**Effect of p-coumarate on the proteome of an engineered Pseudomonas putida KT2440 strain grown with D-alanine and L-malate (1 to 230 of 461)**

An engineered P. putida KT2440 strain was grown in M9 minimal medium with D-alanine and L-malate, with or without the lignin-derived aromatic acid p-coumarate. The strain's gene deletions come from a genome-scale model design that couples glutamine production to growth on p-coumarate. P. putida converts p-coumarate through feruloyl-CoA synthetase, a hydratase-lyase and vanillin dehydrogenase to 4-hydroxybenzoate, which PobA hydroxylates to protocatechuate before ring cleavage.

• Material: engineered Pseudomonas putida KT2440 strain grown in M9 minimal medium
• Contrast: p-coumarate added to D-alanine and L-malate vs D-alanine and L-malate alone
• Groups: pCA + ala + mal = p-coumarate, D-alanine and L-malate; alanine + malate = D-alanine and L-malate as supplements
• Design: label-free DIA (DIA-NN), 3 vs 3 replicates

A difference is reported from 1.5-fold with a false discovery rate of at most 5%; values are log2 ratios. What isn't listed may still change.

Of 1893 proteins tested, 207 were higher and 254 lower in “pCA + ala + mal” than in “alanine + malate”.

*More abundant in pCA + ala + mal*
Hydroxycinnamoyl-CoA hydratase-lyase (PP_3358) [Q88HJ8]: +10.9, 3/3 agree; Vanillin dehydrogenase (vdh) [Q88HJ9]: +8.3, 3/3 agree; Biopolymer transport protein ExbB (exbB) [Q88C77]: +5.5, 3/3 agree; Urocanate hydratase (hutU) [Q88CZ6]: +4.3, 3/3 agree; Quinate dehydrogenase (Quinone) (quiA) [Q88GZ6]: +4.0, 3/3 agree; Fe-S metabolism associated domain-containing protein (PP_1528) [Q88MP2]: +4.0, 2/2 agree; NADP-dependent dehydrogenase HI_1430 (PP_0488) [Q88QK2]: +4.0, 3/3 agree; Selenoprotein (PP_4513) [Q88EF2]: +3.5, 3/3 agree; Protein TonB (tonB) [Q88C75]: +3.4, 3/3 agree; DNA repair protein RecN (recN) [Q88DU0]: +3.4, 3/3 agree; Bifunctional enzyme: sugar-phosphatase/mannitol-1-phosphate 5-dehydrogenase (PP_2052) [Q88L83]: +3.3, 3/3 agree; Catabolic D-arginine dehydrogenase, FAD-dependent (dauA) [Q88KP4]: +3.2, 3/3 agree; Propionyl-CoA:succinate CoA transferase (scpC) [Q88RH5]: +3.1, 3/3 agree; Probable efflux pump membrane transporter TtgB (ttgB) [Q88N31]: +3.1, 3/3 agree; Biotin synthase (bioB) [Q88QX2]: +2.9, 3/3 agree; Probable efflux pump periplasmic linker TtgA (ttgA) [Q88N30]: +2.7, 3/3 agree; Uncharacterized protein (PP_1648) [Q88MC5]: +2.7, 3/3 agree; aapJ [Q88NB5]: +2.6, 3/3 agree; Magnesium transporter MgtE (mgtE) [Q88EJ1]: +2.6, 3/3 agree; ATP-dependent DNA helicase Rep (rep) [Q88CB7]: +2.6, 3/3 agree; Imelysin-like domain-containing protein (PP_0913) [Q88PD7]: +2.6, 3/3 agree; C4-dicarboxylate transport protein (dctA) [Q88NL9]: +2.5, 3/3 agree; Maltose acetyltransferase (maa) [Q88CL7]: +2.5, 3/3 agree; Glutathione-dependent peroxiredoxin (PP_2700) [Q88JE9]: +2.5, 3/3 agree; metY [Q88JW9]: +2.4, 3/3 agree; Probable efflux pump outer membrane protein TtgC (ttgC) [Q88N32]: +2.3, 3/3 agree; UPF0313 protein PP_4872 (PP_4872) [Q88DF3]: +2.2, 3/3 agree; Hydroxycinnamic acid degradation regulator (PP_3359) [Q88HJ7]: +2.2, 3/3 agree; Precorrin-3B C17-methyltransferase (cobJ) [Q88DJ9]: +2.2, 3/3 agree; 23S rRNA (uracil(1939)-C(5))-methyltransferase RlmD (rlmD) [Q88MB9]: +2.2, 2/2 agree.
2-ketoaldonate reductase / hydroxypyruvate/glyoxylate reductase (ghrB) [Q88NF1]: +2.1, 3/3 agree; Membrane fusion efflux protein (PP_1152) [Q88NQ3]: +2.0, 3/3 agree; Maleylacetoacetate isomerase (hmgC) [Q88E49]: +1.9, 3/3 agree; Uncharacterized protein (PP_1795) [Q88LY1]: +1.9, 3/3 agree; 5-dehydro-4-deoxyglucarate dehydratase (PP_3599) [Q88GW8]: +1.9, 3/3 agree; Uncharacterized protein (PP_0695) [Q88Q03]: +1.9, 3/3 agree; Endoribonuclease (PP_2247) [Q88KP3]: +1.9, 3/3 agree; Transcriptional regulator, PadR family (PP_1057) [Q88NZ6]: +1.9, 3/3 agree; Type VI secretion system baseplate subunit TssF (PP_3097) [Q88IA2]: +1.9, 3/3 agree; ABC transporter, ATP-binding protein (PP_1078) [Q88NX5]: +1.8, 3/3 agree; Quinolinate synthase (nadA) [Q88NH8]: +1.8, 3/3 agree; 4-hydroxyphenylpyruvate dioxygenase (hpd) [Q88HC7]: +1.8, 3/3 agree; Glycerol kinase (glpK) [Q88NX8]: +1.8, 3/3 agree; Aldehyde dehydrogenase (aldA) [Q88K06]: +1.8, 3/3 agree; Glycine betaine/carnitine/choline ABC transporter, periplasmic binding protein (PP_0870) [Q88PI0]: +1.7, 3/3 agree; Transcriptional regulator, GntR family (PP_4277) [Q88F22]: +1.7, 3/3 agree; Type I restriction-modification system, S subunit (hsdS) [Q88DS7]: +1.7, 3/3 agree; 2,4-dienoyl-CoA reductase (fadH) [Q88LC7]: +1.7, 3/3 agree; Amidotransferase (yafJ) [Q88E85]: +1.6, 3/3 agree; Quaternary amine transport ATP-binding protein (yehX) [Q88PI2]: +1.6, 3/3 agree; D-alanine--D-alanine ligase A (ddlA) [Q88EV6]: +1.6, 3/3 agree; Glycosyl transferase (PP_1786) [Q88LZ0]: +1.6, 3/3 agree; Transcriptional regulator (PP_0163) [Q88RG7]: +1.6, 3/3 agree; Lipoprotein OprI (PP_3236) [Q88HW7]: +1.6, 3/3 agree; DnaK protein (PP_4849) [Q88DH6]: +1.6, 3/3 agree; Replication restart protein PriA (priA) [Q88CU2]: +1.6, 3/3 agree; D-lactate dehydrogenase (ldhA) [Q88MC4]: +1.5, 3/3 agree; Erythronate-4-phosphate dehydrogenase (pdxB) [Q88L20]: +1.5, 3/3 agree; Cell division protein ZapE (zapE) [Q88NA0]: +1.5, 3/3 agree; Ribosomal RNA large subunit methyltransferase G (rlmG) [Q88E20]: +1.5, 3/3 agree.
Oxaloacetate decarboxylase (PP_1389) [Q88N27]: +1.5, 3/3 agree; Type VI secretion system baseplate subunit TssK (PP_3093) [Q88IA6]: +1.5, 3/3 agree; Histidine ammonia-lyase (hutH) [Q88CZ7]: +1.4, 3/3 agree; Chromosome partitioning protein (PP_0694) [Q88Q04]: +1.4, 3/3 agree; GST N-terminal domain-containing protein (PP_1822) [Q88LV5]: +1.4, 3/3 agree; Cold shock protein CapB (capB) [Q88NV5]: +1.4, 3/3 agree; 6,7-dimethyl-8-ribityllumazine synthase (ribH) [Q88QH6]: +1.4, 3/3 agree; Alcohol dehydrogenase, NAD(P)-dependent (yqhD) [Q88K01]: +1.4, 3/3 agree; Transcriptional regulator (PP_0017) [Q88RW2]: +1.4, 3/3 agree; L-threonine aldolase (ltaE) [Q88R13]: +1.4, 3/3 agree; Glycosyl transferase, group 2 family protein (PP_1792) [Q88LY4]: +1.4, 3/3 agree; coaBC [Q88C96]: +1.4, 3/3 agree; OmpA family protein (PP_4669) [Q88DZ9]: +1.4, 3/3 agree; Endolytic peptidoglycan transglycosylase RlpA (rlpA) [Q88DM1]: +1.4, 3/3 agree; Organic hydroperoxide resistance protein (ohr) [Q88LR9]: +1.3, 3/3 agree; Carbon-nitrogen hydrolase family protein (PP_3019) [Q88II0]: +1.3, 3/3 agree; Chromosome partitioning protein ParA (PP_0693) [Q88Q05]: +1.3, 3/3 agree; Probable ATP-binding protein YheS (yheS) [Q88RD6]: +1.3, 3/3 agree; Iron-chelator utilization protein (PP_1056) [Q88NZ7]: +1.3, 3/3 agree; Small heat shock protein IbpA (ibpA) [Q88LF1]: +1.3, 3/3 agree.

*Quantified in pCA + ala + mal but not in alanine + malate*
Feruloyl-CoA-synthetase (fcs) [Q88HK0]: 3/3 replicates; FMN-dependent NADH:quinone oxidoreductase 2 (azoR2) [Q88EC8]: 3/3 replicates; Acyl-CoA dehydrogenase, ferrulic acid biotransformation protein (PP_3354) [Q88HK2]: 3/3 replicates; Probable HTH-type transcriptional regulator TtgR (ttgR) [Q88N29]: 3/3 replicates; Glycerol-3-phosphate dehydrogenase (glpD) [Q88NY0]: 3/3 replicates; Beta-ketothiolase (PP_3355) [Q88HK1]: 3/3 replicates; Efflux pump (PP_0178) [Q88RF2]: 3/3 replicates; Biopolymer transport protein ExbD (exbD) [Q88C76]: 3/3 replicates.
Multidrug efflux MFS membrane fusion protein (PP_1272) [Q88NE0]: 3/3 replicates; Multidrug efflux MFS outer membrane protein (PP_1273) [Q88ND9]: 3/3 replicates; 4-hydroxybenzoate 3-monooxygenase (pobA) [Q88H28]: 3/3 replicates; DUF4214 domain-containing protein (PP_1794) [Q88LY2]: 3/3 replicates; C4-type zinc finger protein, DksA/TraR family (PP_2220) [Q88KS0]: 3/3 replicates; Multidrug efflux transport system-membrane fusion protein (emrA) [Q88H16]: 3/3 replicates; Transcriptional regulator, GntR family (PP_0486) [Q88QK4]: 3/3 replicates; Glycosyl transferase, group 2 family protein (PP_1793) [Q88LY3]: 3/3 replicates.
RND efflux transporter (PP_1517) [Q88MQ3]: 3/3 replicates; Muramoyltetrapeptide carboxypeptidase (PP_4799) [Q88DM6]: 3/3 replicates; Glutathionyl-hydroquinone reductase (gqr) [Q88FT4]: 3/3 replicates; Heme oxygenase (hemO) [Q88P48]: 3/3 replicates; JmjC domain-containing protein (PP_4017) [Q88FR6]: 3/3 replicates; SH3b domain-containing protein (PP_1245) [Q88NG4]: 3/3 replicates; Acetylpolyamine aminohydrolase (aphA) [Q88C43]: 3/3 replicates; Transcriptional regulator EmrR (PP_3550) [Q88H15]: 3/3 replicates.
Osmoprotectant ABC transporter permease subunit (yehW) [Q88PI1]: 3/3 replicates; Sulfur compound ABC transporter-permease subunit (sctS) [Q88RA7]: 3/3 replicates; Transcriptional regulator, ArsR family (PP_1253) [Q88NF8]: 3/3 replicates; Cytochrome C (PP_1659) [Q88MB5]: 3/3 replicates; braE [Q88NR6]: 3/3 replicates; Efflux transporter (PP_0179) [Q88RF1]: 3/3 replicates; XRE family transcriptional regulator (PP_2232) [Q88KQ8]: 3/3 replicates; YqcI/YcgG family protein (PP_2389) [Q88KA1]: 3/3 replicates.
Universal stress protein family (PP_1269) [Q88NE3]: 3/3 replicates; Dehydrogenase subunit (PP_1661) [Q88MB3]: 3/3 replicates; Cell division protein ZapE (PP_2352) [Q88KD8]: 3/3 replicates; Malonyl-[acyl-carrier protein] O-methyltransferase (bioC) [Q88QW9]: 3/3 replicates; CDP-diacylglycerol--serine O-phosphatidyltransferase (PP_4677) [Q88DZ1]: 3/3 replicates; SnoaL-like domain-containing protein (PP_4556) [Q88EB0]: 3/3 replicates.

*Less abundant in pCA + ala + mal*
Multidrug efflux RND transporter (PP_2065) [Q88L70]: -4.2, 2/2 agree; Cbb3-type cytochrome c oxidase subunit (ccoP-II) [Q88F41]: -4.0, 2/2 agree; Mannose/glucose ABC transporter, glucose-binding periplasmic protein (gtsA) [Q88P38]: -3.8, 3/3 agree; Uncharacterized protein (PP_4978) [Q88D50]: -3.4, 2/2 agree; Oxidoreductase (PP_4548) [Q88EB8]: -3.4, 3/3 agree; Protein-glutamate methylesterase/protein-glutamine glutaminase of group 1 operon (cheB1) [Q88EW5]: -2.9, 3/3 agree; VacJ lipoprotein (vacJ) [Q88KX6]: -2.8, 2/2 agree; Transporter (PP_2380) [Q88KB0]: -2.7, 3/3 agree; Ribose ABC transporter, periplasmic ribose-binding subunit (rbsB) [Q88K38]: -2.7, 3/3 agree; Lipoprotein (PP_5319) [Q88C64]: -2.6, 2/2 agree; Surface adhesion protein (PP_0806) [Q88PP2]: -2.5, 3/3 agree; Synthetase (PP_1111) [Q88NU3]: -2.5, 3/3 agree; Sensor protein (czrSA) [Q88RU9]: -2.4, 3/3 agree; Allophanate hydrolase subunit (ybgJ) [Q88E90]: -2.4, 3/3 agree; cysteine desulfurase (iscS-II) [Q88K56]: -2.3, 3/3 agree; NAD(P)-binding domain-containing protein (PP_0550) [Q88QE4]: -2.2, 2/2 agree; DUF1285 domain-containing protein (PP_1971) [Q88LG2]: -2.2, 3/3 agree; Hydratase/decarboxylase (PP_2652) [Q88JJ7]: -2.2, 3/3 agree; UPF0270 protein PP_1747 (PP_1747) [Q88M28]: -2.2, 3/3 agree; NMN amidohydrolase (pncC) [Q88ME5]: -2.0, 3/3 agree; Phosphonate transport system-binding protein (ptxB) [Q88PM6]: -2.0, 3/3 agree; DUF883 domain-containing protein (PP_0085) [Q88RP4]: -2.0, 3/3 agree; Antidote protein (PP_1585) [Q88MI6]: -2.0, 3/3 agree; Selenocysteyl-tRNA-specific translation elongation factor (selB) [Q88QJ7]: -2.0, 3/3 agree; Enoyl-CoA hydratase/isomerase family protein (PP_4030) [Q88FQ7]: -2.0, 3/3 agree.
Negative regulator of flagellin synthesis (flgM) [Q88EQ8]: -1.9, 3/3 agree; DUF1090 domain-containing protein (PP_4969) [Q88D58]: -1.9, 3/3 agree; Short-chain dehydrogenase (PP_0738) [Q88PW0]: -1.9, 3/3 agree; Lipoprotein (PP_1153) [Q88NQ2]: -1.9, 3/3 agree; Azurin (PP_4870) [Q88DF5]: -1.9, 3/3 agree; Methyltransferase type 11 domain-containing protein (PP_4143) [Q88FF4]: -1.9, 2/2 agree; NAD(P) transhydrogenase subunit beta (pntB) [Q88RH4]: -1.9, 3/3 agree; Glutamine synthetase (PP_4399) [Q88EQ4]: -1.8, 3/3 agree; dppA [Q88PG8]: -1.8, 3/3 agree; Fatty acid methyltransferase (PP_5365) [Q88C18]: -1.8, 3/3 agree; DUF465 domain-containing protein (PP_4593) [Q88E73]: -1.8, 3/3 agree; Dipeptide ABC transporter-putative membrane subunit (dppB) [Q88PG9]: -1.8, 3/3 agree; AotO-related protein (PP_1104) [Q88NV0]: -1.7, 3/3 agree; RNA polymerase sigma factor RpoS (rpoS) [Q88ME8]: -1.7, 3/3 agree; Uncharacterized protein (PP_2277) [Q88KL3]: -1.7, 3/3 agree; Delta(1)-pyrroline-2-carboxylate/Delta(1)-piperideine-2-carboxylate reductase (dpkA) [Q88GX6]: -1.7, 3/3 agree; Arsenate reductase (yfgD) [Q88MC8]: -1.7, 3/3 agree; Cytochrome c oxidase subunit, cbb3-type (ccoO-I) [Q88F48]: -1.7, 3/3 agree; DUF5064 domain-containing protein (PP_0998) [Q88P55]: -1.7, 3/3 agree; Medium-chain-fatty-acid CoA ligase (PP_0763) [Q88PT5]: -1.6, 3/3 agree; Aldose sugar dehydrogenase (yliI) [Q88KU1]: -1.6, 2/2 agree; Ethanolamine ammonia-lyase small subunit (eutC) [Q88QF2]: -1.6, 3/3 agree; KANL3/Tex30 alpha/beta hydrolase-like domain-containing protein (PP_4249) [Q88F50]: -1.6, 2/2 agree; NADPH-dependent FMN reductase ArsH (PP_1927) [Q88LK4]: -1.6, 2/2 agree; histidine kinase (PP_0887) [Q88PG3]: -1.5, 3/3 agree.
DUF4197 domain-containing protein (PP_1518) [Q88MQ2]: -1.5, 3/3 agree; Alcohol dehydrogenase, zinc-containing (PP_5210) [Q88CH1]: -1.5, 3/3 agree; Acyl-CoA thioesterase I/protease I/lysophospholipase L1 (tesA) [Q88KH2]: -1.5, 3/3 agree; Tryptophan 2-monooxygenase (davB) [Q88QV1]: -1.5, 3/3 agree; Transcriptional regulator MexT (mexT) [Q88J23]: -1.5, 3/3 agree; Cbb3-type cytochrome c oxidase subunit (ccoP-I) [Q88F46]: -1.5, 3/3 agree; N-acetyltransferase domain-containing protein (PP_2323) [Q88KG7]: -1.4, 3/3 agree; TIGR02647 family protein (PP_0181) [Q88RE9]: -1.4, 3/3 agree; Lipoprotein (PP_2121) [Q88L16]: -1.4, 3/3 agree; Amino acid ABC transporter, periplasmic amino acid-binding protein (PP_4748) [Q88DS5]: -1.4, 3/3 agree; L-seryl-tRNA(Sec) selenium transferase (selA) [Q88QJ8]: -1.4, 3/3 agree; Dihydrolipoyl dehydrogenase (lpdV) [Q88EP9]: -1.4, 3/3 agree; Cytochrome c family protein (PP_3822) [Q88GA3]: -1.4, 3/3 agree; Oxidoreductase, short-chain dehydrogenase/reductase family (PP_1274) [Q88ND8]: -1.4, 3/3 agree; Conserved protein with NAD(P)-binding Rossmann-fold domain (yfcH) [Q88PV5]: -1.4, 2/2 agree; DUF1652 domain-containing protein (PP_3504) [Q88H61]: -1.4, 3/3 agree; Methionine/glutamine aminotransferase (PP_0858) [Q88PJ2]: -1.4, 3/3 agree; Choline / betaine / carnitine ABC transporter-ATP binding subunit (cbcV) [Q88R40]: -1.4, 3/3 agree; Chemotaxis protein CheA (PP_4988) [Q88D40]: -1.4, 3/3 agree; ABC-type dipeptide transporter (dppD) [Q88PH1]: -1.3, 3/3 agree; D-arabinose 1-dehydrogenase (PP_4932) [Q88D95]: -1.3, 2/2 agree; dihydrouracil dehydrogenase (NAD(+)) (pydX) [Q88FQ1]: -1.3, 3/3 agree; Quinoprotein glucose dehydrogenase (gcd) [Q88MX4]: -1.3, 3/3 agree; Outer membrane porin F (oprF) [Q88L46]: -1.3, 3/3 agree; Glyceraldehyde-3-phosphate dehydrogenase (PP_3443) [Q88HB7]: -1.3, 3/3 agree.
3-sulfinopropanoyl-CoA desulfinase (acd) [Q88KS3]: -1.3, 3/3 agree; Tellurite resistance TerB family protein (PP_1487) [Q88MT1]: -1.3, 3/3 agree; NAD(P)H quinone oxidoreductase (PP_3720) [Q88GK1]: -1.3, 3/3 agree; Pyridoxal phosphate homeostasis protein (PP_5094) [Q88CT6]: -1.3, 3/3 agree.

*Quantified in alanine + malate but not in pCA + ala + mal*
Transcriptional regulator, AraC family (PP_4602) [Q88E65]: 3/3 replicates; Glutathione peroxidase (PP_1686) [Q88M88]: 3/3 replicates; Glutamine synthetase (PP_3148) [Q88I53]: 3/3 replicates; Syringomycin biosynthesis enzyme 2 (syrB) [Q88GE1]: 3/3 replicates; Putrescine-binding periplasmic protein (PP_2195) [Q88KU4]: 3/3 replicates; Corrinoid adenosyltransferase (pduO) [Q88N66]: 3/3 replicates; Amino acid ABC transporter, periplasmic binding protein (PP_3593) [Q88GX4]: 3/3 replicates; Alkanesulfonate monooxygenase (ssuD) [Q88R95]: 3/3 replicates; Glutamine synthetase (PP_4547) [Q88EB9]: 3/3 replicates; Xanthine dehydrogenase accessory factor (PP_4231) [Q88F67]: 3/3 replicates; N-acetyl-gamma-glutamyl-phosphate reductase 2 (argC2) [P59308]: 3/3 replicates; Membrane fusion protein (MFP) family protein (PP_0803) [Q88PP5]: 3/3 replicates; Glutarate 2-hydroxylase (glaH) [Q88IU0]: 3/3 replicates; Terminase (PP_2309) [Q88KI1]: 3/3 replicates; Osmoprotectant NAGGN system M42 family peptidase (PP_1748) [Q88M27]: 3/3 replicates; 3-oxoadipate CoA-transferase (atoB) [Q88I78]: 3/3 replicates; cysteine synthase (PP_1113) [Q88NU1]: 3/3 replicates; Enoyl-CoA hydratase/isomerase family protein (PP_3732) [Q88GJ0]: 3/3 replicates; Amidase family protein (PP_0613) [Q88Q82]: 3/3 replicates; Beta-ketoacyl-[acyl-carrier-protein] synthase III N-terminal domain-containing protein (PP_3787) [Q88GD7]: 3/3 replicates; Glycine-glutamate dipeptide porin (opdP) [Q88PG7]: 3/3 replicates; DNA-binding response regulator (PP_4503) [Q88EG2]: 3/3 replicates; Type 1 pili subunit CsuA/B protein (PP_2359) [Q88KD1]: 3/3 replicates; D-isomer specific 2-hydroxyacid dehydrogenase family protein (PP_4316) [Q88EY4]: 3/3 replicates; Mannose/glucose ABC transporter-ATP binding subunit (gtsD) [Q88P35]: 3/3 replicates; phrB [Q88PV9]: 3/3 replicates; Non-ribosomal peptide synthetase (PP_3788) [Q88GD6]: 3/3 replicates; Transcriptional regulator, GntR family (PP_4429) [Q88EM5]: 3/3 replicates.
Polyamine:pyruvate transaminase (spuC-I) [Q88KV9]: 3/3 replicates; Lipoprotein (PP_2197) [Q88KU2]: 3/3 replicates; Acetyl-CoA acetyltransferase (yqeF) [Q88E32]: 3/3 replicates; DNA-binding response regulator, LuxR family (PP_3551) [Q88H14]: 3/3 replicates; NUDIX hydrolase (atnUDX) [Q88GR8]: 3/3 replicates.

The hydroxycinnamate degradation route rises sharply with p-coumarate: feruloyl-CoA synthetase, the hydratase-lyase PP_3358, vanillin dehydrogenase, the neighbouring PP_3354 and PP_3355 enzymes and the regulator PP_3359, along with 4-hydroxybenzoate 3-monooxygenase PobA. The TtgABC solvent efflux pump and its regulator TtgR also rise, consistent with a response to an aromatic acid, as do TonB, ExbB and ExbD. Two glutamine synthetase paralogs, PP_3148 and PP_4547, were not detected with p-coumarate.